**AMPD2 (AMP deaminase), Chlorocebus sabaeus**

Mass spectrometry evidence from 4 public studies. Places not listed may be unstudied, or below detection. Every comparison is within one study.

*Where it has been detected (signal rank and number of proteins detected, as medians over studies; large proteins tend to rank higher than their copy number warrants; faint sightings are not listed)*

- COS-7 cells; rank 2500 of 7900 (1 study)
- Vero E6 cells; rank 2100 of 5100 (2 studies, 1500 to 2600)
- Vero E6 cells (Chlorocebus sabaeus with Severe acute respiratory syndrome coronavirus 2); rank 2400 of 4400 (3 studies, 2100 to 2500)